**Bos taurus SMARCA1 SWI/SNF related, matrix associated, actin dependent regulator of chromatin, subfamily a, member 1**

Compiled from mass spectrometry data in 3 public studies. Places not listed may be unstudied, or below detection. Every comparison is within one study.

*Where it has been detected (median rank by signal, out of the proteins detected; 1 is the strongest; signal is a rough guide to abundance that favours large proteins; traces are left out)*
• cumulus cells: #970 of 2100 (1 study)
• granulosa cells: #2300 of 4100 (1 study)

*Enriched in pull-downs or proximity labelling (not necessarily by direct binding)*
• anti-alpha4s pull-down vs OX8 control antibody pull-down, in immunoprecipitates from bovine testis: 45× (n=4)